nanA N-acetylneuraminate lyase in Escherichia coli

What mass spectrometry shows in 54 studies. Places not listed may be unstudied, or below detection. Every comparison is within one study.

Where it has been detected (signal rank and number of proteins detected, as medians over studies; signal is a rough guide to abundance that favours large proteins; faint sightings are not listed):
• cultured cells (Escherichia coli with Escherichia virus T7); #190 of 2700 (1 study)
• adhered cells; #230 of 1000 (1 study)
• cultured cells; #520 of 1900 (42 studies, middle half 220 to 820)
• cultured cells (Escherichia coli with Escherichia phage hildybeyeler); #760 of 2400 (1 study)
• cultured cells (Escherichia coli with Piromyces finnis); #720 of 1600 (1 study)
• biofilm; #870 of 2100 (2 studies, 600 to 1100)

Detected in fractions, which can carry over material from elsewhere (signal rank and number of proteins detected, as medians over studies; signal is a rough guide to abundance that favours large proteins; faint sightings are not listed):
• cultured cells, insoluble fraction; #220 of 1500 (2 studies, 68 to 380)
• cultured cells, membrane vesicles, gradient fraction 10; #340 of 1100 (1 study)
• cultured cells, soluble high molecular weight fraction; #460 of 1800 (1 study)
• cultured cells, membrane vesicles; #430 of 1500 (1 study)
• cultured cells, membrane vesicles, gradient fraction 8; #540 of 2000 (1 study)

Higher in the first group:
• Escherichia coli MG1655 cells grown in LB; dnaKJ deletion vs wild type: 3.4× (n=2)
• Escherichia coli MG1655 cells grown in LB; dnaKJ and lon deletion vs wild type: 1.7× (n=2)
• Escherichia coli K-12 cells; editing-deficient IleRS vs wild-type IleRS, both with clpB deletion and no added amino acid: 2.3× (n=4)
• Escherichia coli K-12 cells; editing-deficient IleRS vs wild-type IleRS, both with clpB deletion and valine added: 4.5× (n=4)
• Escherichia coli K-12 cells; editing-deficient IleRS vs wild-type IleRS, both with clpB deletion and norvaline added: 5.9× (n=4)
• Escherichia coli K-12 cells; valine added vs no addition, editing-deficient IleRS with clpB deletion: 1.7× (n=4)
• Escherichia coli K-12 cells; norvaline added vs no addition, editing-deficient IleRS with clpB deletion: 1.6× (n=4)
• Escherichia coli BW25113 total proteome; combined ettA, uup, yheS and ybiT deletion vs wild type: 1.6× (n=2)
• Escherichia coli W3110 Δrha cells carrying a rhamnose-inducible expression vector, grown in LB; periplasmic hGH production (Hbp signal peptide) vs empty vector: 2.5× (n=3)
• Escherichia coli K-12 MG1655 cells grown in Gutnick minimal medium and nitrogen-starved for 24 h; hfq deletion vs wild type: 2.8× (n=3)

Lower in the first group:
• Escherichia coli K-12 cells growing in LB; 90 min outgrowth vs stationary phase (0 min): 2.4× (n=2)
• Escherichia coli ATCC 25922 grown to early stationary phase in Mueller-Hinton broth; nitroxoline-resistant mutant M1 vs wild type: 1.6× (n=4)
• Escherichia coli ATCC 25922 grown to early stationary phase in Mueller-Hinton broth; nitroxoline-resistant mutant M7 vs wild type: 1.7× (n=4)
• Escherichia coli clinical isolate FI14 cultures in LB medium; recA deletion vs wild type, both treated with ciprofloxacin: 2× (n=6)
• Escherichia coli BW25113 cells grown anaerobically in LB with nitrate; tusA deletion vs wild type: 1.9× (n=3)
• Escherichia coli BW25113 cells grown in M9 minimal medium; glucose plus casamino acids vs glucose only, wild type: quantified only in WT glucose (n=3)
• Escherichia coli BW25113 cells grown in Mueller Hinton broth, exponential phase; tolC ybjP double deletion vs wild type, exponential phase: 1.8× (n=3)

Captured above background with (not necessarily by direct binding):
• streptavidin pull-downs from wild-type Escherichia coli cell lysate; Ap3A photoaffinity probe vs control compound con-1: quantified only in Ap3A probe (n=3)